# SLC25A43 Solute carrier family 25 member 43, Homo sapiens [Q8WUT9]

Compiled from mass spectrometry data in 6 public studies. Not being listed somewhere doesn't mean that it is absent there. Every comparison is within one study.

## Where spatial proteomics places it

- mitochondrion: NCI-H1568 cells, NCI-H1975 cells, NCI-H2009 cells

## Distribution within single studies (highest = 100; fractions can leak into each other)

- SK-BR-3 cells 100, BT-549 cells 78, HCC1954 cells 73, MCF7 cells 70, down to HCC1187 cells 30
- ALL-PO cells 100, Kasumi-10 cells 77, MN-60 cells 59, SEM cells 48, down to CCRF-HSB-2 cells 6

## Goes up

- human U251 glioblastoma cells under continuous temozolomide treatment; temozolomide for 6 days vs untreated: 2-fold (n=5)

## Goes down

- human induced pluripotent stem cells 201B7 vs human dermal fibroblasts HDF1388 in culture; iPSC 201B7 vs parental dermal fibroblasts: quantified only in Fibroblasts (n=3)
- early-stage non-small cell lung cancer tumours; large cell neuroendocrine carcinoma vs adenocarcinoma: 1.4-fold (n=10)
- human U251 glioblastoma cells under continuous temozolomide treatment; temozolomide for 21 days vs untreated: 2.3-fold (n=5)